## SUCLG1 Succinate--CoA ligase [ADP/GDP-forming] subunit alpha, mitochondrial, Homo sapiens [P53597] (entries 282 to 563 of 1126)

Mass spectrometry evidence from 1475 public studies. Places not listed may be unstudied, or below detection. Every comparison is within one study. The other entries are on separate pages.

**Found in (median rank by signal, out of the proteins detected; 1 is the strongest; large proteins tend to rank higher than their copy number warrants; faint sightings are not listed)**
  DKFZ-BT40 cells	no. 890 of 5600 (1 study)
  Huh7 xenograft tumor (Homo sapiens with Mus musculus)	no. 790 of 4400 (1 study)
  paraganglioma	no. 700 of 3500 (1 study)
  22Rv1 cells	no. 850 of 5100 (9 studies, middle half 660 to 940)
  A549 cells	no. 940 of 6200 (31 studies, middle half 750 to 1300)
  urothelial cells (Homo sapiens with BK polyomavirus)	no. 1000 of 7500 (1 study)
  DKFZ-BT66 cells	no. 900 of 5700 (1 study)
  iPSC-derived midbrain dopaminergic neurons	no. 980 of 6800 (2 studies, 630 to 1300)
  breast	no. 780 of 4200 (4 studies, 670 to 1600)
  A549 cells (Homo sapiens with Influenza A virus)	no. 1000 of 7100 (4 studies, 540 to 2000)
  anterior lens capsule	no. 890 of 5500 (1 study)
  head and neck squamous cell carcinoma tumor	no. 1200 of 9200 (1 study)
  bone marrow	no. 750 of 3800 (2 studies, 450 to 1000)
  ovarian carcinoma	no. 800 of 4400 (1 study)
  SK-MEL-28 cells	no. 1000 of 7000 (2 studies, 690 to 1300)
  SK-MEL-239 cells	no. 830 of 4700 (1 study)
  RH36 cells	no. 790 of 4300 (1 study)
  T2 cells	no. 830 of 4700 (1 study)
  amnion	no. 560 of 2100 (1 study)
  iPSC-derived myoblasts	no. 920 of 5700 (1 study)
  KM12L4a cells	no. 910 of 5600 (1 study)
  UPMD2 cells	no. 680 of 3200 (1 study)
  OCI-AML5 cells	no. 940 of 5900 (1 study)
  SCC-25 cells	no. 700 of 3300 (1 study)
  renal proximal tubular epithelial cells	no. 1100 of 7500 (1 study)
  tumor-associated macrophages	no. 840 of 4700 (2 studies, 190 to 1500)
  UPMM3 cells	no. 700 of 3200 (1 study)
  ABC-1 cells	no. 710 of 3300 (1 study)
  HSMM-C3 cells	no. 790 of 4100 (1 study)
  retinal pigment epithelium	no. 1000 of 7100 (1 study)
  peripheral blood leukemia cells	no. 930 of 5600 (3 studies, 770 to 1000)
  SK-OV-3 cells	no. 730 of 3400 (6 studies, 570 to 1000)
  SiHa cells (Homo sapiens with Human papillomavirus type 16)	no. 780 of 3900 (1 study)
  iPSC-derived dopaminergic neurons	no. 1200 of 8800 (1 study)
  HCA2 fibroblasts	no. 550 of 2000 (1 study)
  pancreatic stellate cells	no. 640 of 2600 (2 studies, 460 to 820)
  intervertebral disc (Homo sapiens with Mycobacterium tuberculosis)	no. 460 of 1400 (1 study)
  differentiated neurons	no. 710 of 3200 (1 study)
  lung microvascular endothelial cells	no. 850 of 4600 (1 study)
  pluripotent stem cells	no. 940 of 5600 (1 study)
  MOLM-13 cells	no. 960 of 5800 (3 studies, 540 to 1200)
  mature monocyte-derived dendritic cells (Homo sapiens with human herpesvirus 2)	no. 780 of 3800 (1 study)
  SW620 cells	no. 890 of 5000 (6 studies, 360 to 1300)
  neural stem cells	no. 1200 of 8400 (2 studies, 1000 to 1300)
  pancreatic β-like cell spheroids	no. 610 of 2400 (1 study)
  liver sinusoidal endothelial cells	no. 1000 of 6800 (1 study)
  monocyte-derived mature dendritic cells (Homo sapiens with Human alphaherpesvirus 2)	no. 790 of 3900 (1 study)
  monocyte-derived mature dendritic cells (Homo sapiens with Human alphaherpesvirus 1)	no. 790 of 3900 (1 study)
  pancreatic neuroendocrine neoplasm	no. 1100 of 7000 (1 study)
  mature monocyte-derived dendritic cells (Homo sapiens with human herpesvirus 1)	no. 780 of 3800 (1 study)
  NIH:OVCAR-3 cells	no. 890 of 4900 (1 study)
  Mono-Mac-6 cells	no. 980 of 6000 (1 study)
  PANC-1 and stellate cell co-culture	no. 600 of 2200 (1 study)
  keratinocytes	no. 820 of 4100 (6 studies, 720 to 1100)
  AML blasts	no. 970 of 5800 (2 studies, 890 to 1000)
  SCC13 cells	no. 850 of 4400 (1 study)
  ES-2 cells	no. 890 of 4800 (1 study)
  subcutaneous adipose tissue	no. 710 of 3100 (4 studies, 290 to 960)
  CD4+ T cells	no. 920 of 5200 (4 studies, 780 to 1900)
  SK-HEP-1 cells	no. 780 of 3600 (1 study)
  testicular peritubular cells	no. 650 of 2600 (2 studies, 600 to 700)
  blastocyst	no. 980 of 5800 (1 study)
  air-liquid interface bronchial epithelial cultures (Homo sapiens with Rhinovirus C)	no. 560 of 1900 (1 study)
  renal proximal tubular epithelial cells (Homo sapiens with BK polyomavirus)	no. 1100 of 7500 (1 study)
  HUVEC	no. 1000 of 6000 (7 studies, 890 to 1300)
  temporal artery	no. 840 of 4200 (1 study)
  HK-2 cells	no. 880 of 4600 (2 studies, 510 to 1300)
  glioblastoma stem cells	no. 700 of 2900 (2 studies, 700 to 710)
  MIA PaCa-2 cells	no. 940 of 5200 (12 studies, middle half 770 to 1200)
  jejunal enteroids	no. 1100 of 6700 (1 study)
  umbilical cord blood	no. 610 of 2200 (1 study)
  colon organoids	no. 760 of 3300 (3 studies, 580 to 850)
  HEL92.1.7 cells	no. 1000 of 5800 (1 study)
  SK-N-SH cells (Homo sapiens with Severe acute respiratory syndrome coronavirus 2)	no. 890 of 4600 (1 study)
  aortic valve	no. 820 of 3800 (1 study)
  SEM cells	no. 1200 of 8100 (1 study)
  KG-1a cells	no. 1000 of 6000 (1 study)
  organotypic epidermis	no. 1100 of 6700 (1 study)
  MDA-MB-415 cells	no. 840 of 4000 (1 study)
  RPMI-8226 cells	no. 1000 of 6200 (2 studies, 950 to 1100)
  anus	no. 670 of 2600 (1 study)
  HaCaT cells	no. 750 of 3200 (8 studies, middle half 580 to 1100)
  RCC4 cells	no. 1100 of 6300 (1 study)
  ME-1 cells	no. 1000 of 5800 (1 study)
  KMS-34 cells	no. 910 of 4700 (1 study)
  CD3+ T cells	no. 740 of 3100 (1 study)
  JeKo-1 cells	no. 990 of 5500 (1 study)
  iPSC-derived neuronal cells	no. 1200 of 7600 (1 study)
  AC16 cells (Homo sapiens with Severe acute respiratory syndrome coronavirus 2)	no. 890 of 4400 (1 study)
  Jurkat cells	no. 1000 of 5900 (18 studies, middle half 730 to 1300)
  naive B cells	no. 770 of 3300 (2 studies, 560 to 980)
  urothelial cells	no. 1200 of 7500 (1 study)
  induced regulatory T cells	no. 790 of 3500 (1 study)
  cholangiocytes	no. 1200 of 7500 (1 study)
  AsPC-1 cells	no. 850 of 4000 (3 studies, 630 to 1300)
  naive pluripotent stem cells	no. 880 of 4300 (1 study)
  OV231 cells	no. 1100 of 7200 (1 study)
  CD8+ T cell clones	no. 720 of 2800 (1 study)
  NB4 cells	no. 940 of 4900 (2 studies, 880 to 1000)
  HMEC-1 cells	no. 780 of 3300 (1 study)
  SW48 cells	no. 790 of 3400 (1 study)
  colorectal adenoma	no. 980 of 5200 (2 studies, 750 to 1200)
  NCI-H2030 cells	no. 1000 of 5600 (2 studies, 730 to 1300)
  pancreatic tumor	no. 970 of 5100 (4 studies, 370 to 1100)
  kidney organoids	no. 840 of 3800 (2 studies, 810 to 880)
  Ramos cells	no. 910 of 4500 (5 studies, 740 to 1300)
  oocytes	no. 600 of 1900 (1 study)
  dermal fibroblasts	no. 1000 of 5700 (9 studies, middle half 940 to 1400)
  colon submucosa/wall	no. 750 of 3000 (1 study)
  HT-1080 cells	no. 970 of 5000 (5 studies, 730 to 1600)
  LS174T cells	no. 940 of 4700 (2 studies, 840 to 1000)
  H1299 cells	no. 1200 of 7300 (3 studies, 670 to 1300)
  MUTZ-3 cells	no. 890 of 4200 (1 study)
  H1944 cells	no. 720 of 2700 (1 study)
  intervertebral disc	no. 520 of 1400 (1 study)
  T47D cells	no. 910 of 4300 (8 studies, middle half 840 to 1100)
  Panc-1 cells	no. 1000 of 5300 (9 studies, middle half 970 to 1300)
  brown adipocytes	no. 770 of 3100 (1 study)
  HEK293 cells	no. 1000 of 5500 (51 studies, middle half 840 to 1500)
  HUVEC-CS cells	no. 1100 of 5900 (1 study)
  thyroid gland	no. 890 of 4000 (3 studies, 760 to 1300)
  oral squamous cell carcinoma tissue	no. 580 of 1700 (1 study)
  C-28/I2 cells	no. 880 of 3800 (1 study)
  fibroblasts (Homo sapiens with human cytomegalovirus)	no. 1200 of 6600 (1 study)
  iPSC-derived cortical neurons	no. 1100 of 5500 (2 studies, 920 to 1200)
  EA.hy926 cells	no. 1300 of 7900 (2 studies, 690 to 1800)
  UPMM2 cells	no. 780 of 3000 (1 study)
  cancer cell lines	no. 1200 of 6900 (2 studies, 270 to 2100)
  HT-29 cells	no. 1200 of 7100 (6 studies, 940 to 2000)
  BT-20 cells	no. 1100 of 6000 (2 studies, 750 to 1500)
  epidermal keratinocytes	no. 780 of 2900 (3 studies, 670 to 820)
  peripheral blood AML blasts	no. 1100 of 5500 (1 study)
  QBI-293 cells	no. 1200 of 7000 (1 study)
  iPSC-derived endothelial cells	no. 1200 of 6700 (1 study)
  OCI-AML2 cells	no. 1000 of 5200 (2 studies, 1000 to 1100)
  sperm	no. 740 of 2600 (9 studies, middle half 450 to 820)
  coronary artery endothelial cells	no. 900 of 3900 (4 studies, 440 to 1100)
  SNU-387 cells	no. 1200 of 6300 (2 studies, 930 to 1400)
  MEL202 R625G-DEG cells	no. 1300 of 7900 (1 study)
  MV4-11 cells	no. 1200 of 6300 (6 studies, 610 to 1600)
  urinary bladder	no. 800 of 3100 (2 studies, 650 to 960)
  SET-2 cells	no. 1100 of 5900 (1 study)
  synovial membrane	no. 1200 of 7000 (1 study)
  cultured adipocytes	no. 1100 of 6000 (1 study)
  U937 cells	no. 1100 of 5400 (6 studies, 900 to 1400)
  HFFF-TERT fibroblasts	no. 1200 of 6900 (2 studies, 1100 to 1300)
  fibroblasts (Homo sapiens with Human betaherpesvirus 5)	no. 1200 of 6900 (1 study)
  HEK293T cells	no. 1100 of 5400 (44 studies, middle half 790 to 1400)
  RMG-1 cells	no. 740 of 2500 (1 study)
  breast cell lines	no. 710 of 2300 (1 study)
  monocyte-derived macrophages	no. 910 of 3900 (10 studies, middle half 720 to 970)
  HFFF-TERT fibroblasts (Homo sapiens with Vaccinia virus)	no. 1200 of 6900 (2 studies, 1100 to 1300)
  SF188 cells	no. 770 of 2800 (1 study)
  THP-1 cells	no. 1000 of 4800 (17 studies, middle half 770 to 1300)
  SW480 cells	no. 1200 of 6500 (9 studies, middle half 980 to 1300)
  myospheres	no. 740 of 2500 (1 study)
  urothelial tumor cells	no. 910 of 3700 (1 study)
  WI-38 cells	no. 750 of 2500 (1 study)
  cerebral organoids	no. 1100 of 5400 (9 studies, middle half 720 to 1300)
  1411H cells	no. 690 of 2100 (1 study)
  SK-N-SH cells	no. 870 of 3300 (1 study)
  cytotrophoblast progenitor cells	no. 820 of 2900 (1 study)
  breast tumor	no. 1000 of 4600 (5 studies, 480 to 1400)
  glomeruli	no. 950 of 4000 (2 studies, 650 to 1300)
  H1792 cells	no. 810 of 2900 (1 study)
  iPSC-derived neural cells	no. 1400 of 8300 (1 study)
  seminal vesicle	no. 650 of 1800 (1 study)
  pelvis	no. 1100 of 5400 (1 study)
  JHOC-5 cells	no. 1300 of 6900 (2 studies, 1100 to 1400)
  chorionic villi	no. 420 of 770 (1 study)
  K562 cells	no. 1200 of 5900 (24 studies, middle half 1000 to 2000)
  gingival fibroblasts (Homo sapiens with Human alphaherpesvirus 1)	no. 1100 of 5200 (1 study)
  rectal cancer	no. 970 of 4000 (1 study)
  tumor pericytes	no. 1200 of 5600 (1 study)
  duodenum	no. 530 of 1200 (1 study)
  N/TERT keratinocytes	no. 1100 of 4700 (1 study)
  EOL-1 cells	no. 1200 of 5900 (1 study)
  trophoblast stem cells	no. 1100 of 5200 (2 studies, 950 to 1300)
  MCF7 cells	no. 1000 of 4200 (33 studies, middle half 710 to 1200)
  MelJuSo cells	no. 1100 of 5000 (2 studies, 920 to 1300)
  A549 cells (Homo sapiens with Severe acute respiratory syndrome coronavirus 2)	no. 1000 of 4100 (4 studies, 720 to 1600)
  HK-2 cells (Homo sapiens with Severe acute respiratory syndrome coronavirus 2)	no. 1000 of 4300 (1 study)
  bronchial epithelial cells	no. 1100 of 4600 (2 studies, 920 to 1200)
  thymus	no. 870 of 3100 (1 study)
  bladder cancer cell lines	no. 1100 of 4900 (1 study)
  mesenchymal stem cells	no. 1100 of 4800 (4 studies, 590 to 3800)
  nasal mucosa	no. 1000 of 4000 (1 study)
  U251 cells	no. 1200 of 5400 (3 studies, 1200 to 1900)
  293T cells	no. 1200 of 5400 (2 studies, 910 to 1400)
  LM3 cells	no. 1200 of 5300 (1 study)
  glomerulus	no. 680 of 1900 (3 studies, 390 to 960)
  white matter	no. 710 of 2000 (6 studies, 290 to 840)
  451Lu cells	no. 1000 of 4000 (1 study)
  Hs 578T cells	no. 1200 of 5800 (1 study)
  OKF6/TERT1 cells	no. 1000 of 4100 (1 study)
  NCI-H838 cells	no. 900 of 3100 (1 study)
  monocytes (Homo sapiens with Zika virus)	no. 860 of 2800 (1 study)
  lung	no. 930 of 3400 (9 studies, middle half 700 to 1000)
  meibomian gland carcinoma cells	no. 990 of 3800 (1 study)
  hTERT-BJ-5ta fibroblasts	no. 780 of 2300 (1 study)
  A431 cells	no. 1300 of 6200 (4 studies, 840 to 1700)
  OECM-1 cells	no. 1300 of 6700 (1 study)
  astrocytes	no. 1000 of 4000 (3 studies, 570 to 1300)
  sonicate fluid	no. 850 of 2700 (1 study)
  THP-1 macrophages	no. 1000 of 4000 (10 studies, middle half 830 to 1100)
  aortic smooth muscle cells	no. 1200 of 5300 (1 study)
  ovary	no. 980 of 3600 (2 studies, 910 to 1000)
  SH-SY5Y cells	no. 1400 of 7100 (15 studies, middle half 1100 to 1700)
  pancreatic tumor epithelium	no. 920 of 3200 (1 study)
  HFFF2 cells	no. 1300 of 6700 (1 study)
  lentoid bodies	no. 1500 of 8700 (1 study)
  SW1710 cells	no. 820 of 2500 (1 study)
  PL-21 cells	no. 1200 of 5700 (1 study)
  placenta barrier model	no. 1400 of 7000 (1 study)
  regulatory T cells	no. 920 of 3100 (1 study)
  Purkinje cells	no. 960 of 3400 (1 study)
  skull	no. 1200 of 5100 (1 study)
  tubulointerstitium	no. 590 of 1300 (1 study)
  intracellular in epithelial cells (Pseudomonas aeruginosa with Homo sapiens)	no. 1100 of 4200 (1 study)
  brainstem organoids	no. 910 of 3000 (1 study)
  glioblastoma cells	no. 1200 of 5000 (6 studies, 460 to 1900)
  KCNR cells	no. 1500 of 8700 (1 study)
  conventional CD4+ T cells	no. 910 of 3000 (1 study)
  SK-N-SH cells (Homo sapiens with Japanese encephalitis virus)	no. 940 of 3200 (1 study)
  neuroblastoma cells	no. 1000 of 3800 (1 study)
  dermal microvascular endothelial cells	no. 1400 of 6700 (2 studies, 1100 to 1600)
  dental pulp	no. 490 of 870 (1 study)
  pluripotent stem cell-derived neurons	no. 1100 of 4100 (1 study)
  visceral adipose tissue	no. 800 of 2300 (3 studies, 570 to 800)
  HPNE cells	no. 1200 of 4900 (1 study)
  ReN-derived astrocytes	no. 810 of 2300 (1 study)
  iris	no. 890 of 2800 (1 study)
  embryonic stem cells	no. 1400 of 7100 (6 studies, 750 to 3300)
  Flp-In 293 cells	no. 1500 of 7700 (1 study)
  coronary artery	no. 500 of 880 (1 study)
  triple-negative breast cancer cells	no. 810 of 2300 (1 study)
  PC-3 and PC-3M cells	no. 870 of 2600 (1 study)
  hippocampal graft (Homo sapiens with Mus musculus)	no. 1500 of 7600 (1 study)
  bronchial epithelial cells (Homo sapiens with Severe acute respiratory syndrome-related coronavirus)	no. 1300 of 5400 (1 study)
  melanoma	no. 1500 of 7300 (3 studies)
  SK-N-BE(2) cells (Homo sapiens with Human alphaherpesvirus 3)	no. 1300 of 5600 (1 study)
  kidney tubules	no. 1200 of 5000 (1 study)
  vertebra	no. 1300 of 5700 (1 study)
  brain microvascular endothelial cells	no. 1200 of 4900 (5 studies, 1200 to 1500)
  AC16 cells	no. 1400 of 6500 (2 studies, 1300 to 1500)
  A549-hACE2 cells	no. 1400 of 6700 (1 study)
  neuroepithelial stem cells	no. 980 of 3200 (1 study)
  GP2d cells	no. 1400 of 6200 (1 study)
  myotubes	no. 860 of 2500 (3 studies, 310 to 920)
  Ishikawa cells	no. 1300 of 5400 (2 studies, 840 to 1700)
  A549 cells (Homo sapiens with Influenza B virus)	no. 1300 of 5300 (1 study)
  SNU-C5 cells (Homo sapiens with Escherichia coli)	no. 1600 of 9100 (1 study)
  cerebellar cortex	no. 670 of 1500 (1 study)
  SK-N-SH cells (Homo sapiens with West Nile virus)	no. 980 of 3200 (1 study)
  Ewing sarcoma cells	no. 1500 of 7300 (1 study)
  IMR-32 cells	no. 970 of 3200 (1 study)
  MO3.13 cells	no. 740 of 1800 (4 studies, 38 to 900)
  exocrine pancreas parenchyma	no. 860 of 2500 (1 study)
  DLD-1 cells	no. 1100 of 4200 (8 studies, middle half 980 to 1300)
  skin-derived mast cells	no. 1100 of 4100 (1 study)
  A431/CCKBR cells	no. 1000 of 3500 (1 study)
  A549-ACE2 cells (Homo sapiens with Severe acute respiratory syndrome coronavirus 2)	no. 1300 of 5700 (3 studies, 740 to 1400)
  CA1 region of hippocampus	no. 1300 of 5300 (1 study)
  entorhinal cortex	no. 1200 of 4800 (1 study)
  HFFF-TERT fibroblasts (Homo sapiens with Human betaherpesvirus 5)	no. 1500 of 7000 (2 studies, 1400 to 1500)
  skull bone marrow	no. 1200 of 4300 (1 study)
  Ewing sarcoma xenograft tumors (Homo sapiens with Mus musculus)	no. 1300 of 5600 (1 study)
  cortical organoids	no. 1200 of 4900 (4 studies, 1200 to 1300)
  Burkitt lymphoma tumor	no. 1200 of 4900 (1 study)
  92-1 cells	no. 950 of 2900 (1 study)
  perirhinal cortex	no. 1200 of 4900 (1 study)
  intestine	no. 820 of 2200 (1 study)
  skin	no. 1000 of 3400 (10 studies, middle half 830 to 1100)
  cervical squamous cell carcinoma cells	no. 1400 of 6300 (1 study)
  midbrain organoids	no. 1200 of 4400 (2 studies, 1100 to 1200)
  fibroblasts (Homo sapiens with Murine respirovirus)	no. 1500 of 7300 (1 study)
  dermal interstitial fluid	no. 640 of 1300 (1 study)
  H226 cells	no. 1000 of 3100 (1 study)
  skin fibroblasts	no. 1200 of 4300 (8 studies, middle half 1000 to 1400)
  SNU-C5 cells	no. 1600 of 8000 (1 study)
  A549-ACE2 cells	no. 1300 of 5700 (3 studies, 780 to 1400)
  PL45 cells	no. 890 of 2500 (1 study)